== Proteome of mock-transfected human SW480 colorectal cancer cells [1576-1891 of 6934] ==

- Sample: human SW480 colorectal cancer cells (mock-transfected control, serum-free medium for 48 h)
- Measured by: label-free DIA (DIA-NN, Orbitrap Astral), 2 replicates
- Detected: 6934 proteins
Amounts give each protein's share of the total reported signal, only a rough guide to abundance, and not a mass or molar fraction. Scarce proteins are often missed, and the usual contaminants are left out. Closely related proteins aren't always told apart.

Gene,Abundance (ppm)
EML2,100
HSPA4L,100
PRNP,100
UTP20,100
IST1,100
SMARCA5,100
ERGIC3,100
CCDC12,100
LARS2,99
POLR1B,99
UBR4,99
NFS1,99
ANKHD1,99
ADNP,99
SLK,99
SRP72,99
COX5B,99
CPOX,99
DNAJC16,98
DNAJA1,98
MRPS27,98
FAM120A,98
ITGA3,98
LIG3,98
FDXR,98
AKAP17A,98
NPLOC4,98
DBR1,98
LPCAT2,98
RAB5A,98
MYL6,98
PURB,98
HDHD5,97
CHORDC1,97
CDC123,97
MRPS34,97
EXOSC9,97
BPNT1,97
MAOB,97
PGK2,96
RPS6KA3,96
THUMPD1,96
GPD1L,96
PDLIM1,96
NOL10,96
COA3,96
UBA5,96
CDCP1,96
RRBP1,96
CNOT10,96
ARL6IP5,95
APPL1,95
MT-ATP6,95
MYADM,95
PM20D2,95
OSTF1,95
PCLAF,95
NSUN5,95
ATAD3A,95
SLC35B2,95
SURF6,95
DBNL,95
IFT25,95
COX20,94
CLTB,94
PCNX3,94
PARD6B,94
CARS2,94
ALG5,94
PURA,94
SMN1,94
BROX,94
PPP5C,94
HNRNPLL,94
SOX9,94
PSMB4,94
CUL5,94
C11orf54,94
TMCO1,94
NT5E,94
NAXE,94
AAMP,94
CKAP4,94
HEXIM1,94
ITGA2,94
SRP14,94
FLII,94
CTNND1,93
NCKAP5,93
SCD,93
HMOX2,93
PACSIN3,93
ABHD10,93
UBXN1,93
TMED2,93
RIC8A,93
PCID2,93
ENOPH1,93
MAP7,93
RSU1,93
ZW10,93
FKBP10,92
CISD2,92
ELP1,92
LSM8,92
SLC25A11,92
PGM2,92
RBBP6,92
POLDIP2,92
POLA2,92
DHX30,92
SMTN,92
THOC3,92
ALDH6A1,92
UAP1L1,91
SPECC1,91
PRPSAP2,91
DCTN2,91
PLAA,91
KIF11,91
DCUN1D5,91
AASDHPPT,91
ERLIN1,91
GTF3C5,91
QTRT1,91
CYP51A1,91
MYO1B,91
MCMBP,91
SARS2,91
PRPF3,91
CARM1,91
DCUN1D1,90
ADRM1,90
SSRP1,90
TMOD3,90
MRPL46,90
DFFA,90
INF2,90
FAHD1,90
MTHFD1L,90
RFC3,90
RASAL1,90
LARP4,90
CCNH,90
UBXN7,90
SEC16A,89
AKT2,89
MORF4L2,89
MRPL11,89
RPS29,89
CD58,89
PMPCA,89
MRPS10,89
MRPS18B,89
EDC4,89
MBNL1,89
PTGES2,89
PGRMC2,89
NIFK,89
PRC1,89
GATD3,89
NDUFAF4,89
ADGRG1,89
LCLAT1,88
MARCKS,88
PPT1,88
GNA11,88
LARP7,88
ACAA1,88
POLR1E,88
VKORC1L1,88
BCKDHA,88
LEMD2,88
SUPT16H,88
SEH1L,88
DDAH1,88
PLRG1,88
CPSF2,88
TP53BP2,88
CCDC86,88
DLG1,88
SH3GLB2,88
KIF2C,88
COPS6,87
POLA1,87
OSBPL8,87
THOC1,87
SERPINB9,87
PPIE,87
MAPK13,87
LCMT1,87
ELOB,87
KPNA6,87
SNX1,87
SH3GL1,87
UQCRB,87
TXNDC12,87
SUCLA2,86
DRG2,86
ATL2,86
PARVA,86
ASB6,86
PUS1,86
RAVER1,86
TTC1,86
STX8,86
SRI,86
DNAJA3,86
CYFIP1,86
EHD1,86
NDUFB4,86
CLTA,86
GPC1,86
PTBP3,86
SCARB1,86
DIAPH2,86
POLR2C,86
SCCPDH,86
DHFR,86
OXA1L,86
PTGR2,86
FAM133B,86
SERPINB6,86
LZTFL1,85
NDUFB7,85
ARHGAP17,85
OXSR1,85
UTP3,85
RAD50,85
PDP1,85
AURKB,85
DOLPP1,85
MARCKSL1,85
UTP14A,85
SF1,85
MRPL22,85
QSOX2,85
LSM6,85
SUMF2,85
CHMP2B,85
UNG,85
SKIC8,84
CCZ1B/CCZ1,84
MRPS7,84
SYK,84
PCYT2,84
UBA3,84
RBM28,84
FNTA,84
UBL4A,84
PDS5B,84
DHRS4,84
OSBP2,84
HSPA14,83
COPS7A,83
DCTN1,83
ATP5PD,83
C11orf98,83
L2HGDH,83
ARMC1,83
SMG9,83
TRAPPC3,83
SLFN5,83
YTHDF2,83
GNL2,83
TMEM214,82
NOP14,82
F11R,82
DNAJC3,82
DYNC1LI2,82
TXNDC9,82
ISCU,82
ELMO3,82
CDK4,82
ZNF638,82
ATP6V1C1,82
SUPT6H,82
RBM17,82
PPCS,82
MEMO1,82
JAK1,82
DCTN3,82
DBN1,81
ITPK1,81
POLR1D,81
NOC4L,81
SNTB2,81
VAMP3,81
GPHN,81
PPHLN1,81
PRKRA,81
PFDN1,81
SAAL1,81
NT5C3A,81
AK6,81
SACM1L,81
GCLM,81
CRAT,81
FKBP9,81
HGS,81
CDC34,80
COPS5,80
RAB1B,80
MYOF,80
DHX36,80
GCA,80
RPA3,80
EGFR,80
POTEJ,80
ACTBL2,80
GALK1,80
ABCF3,80
JPT2,80
TP53,80
ABCD3,80
HCCS,80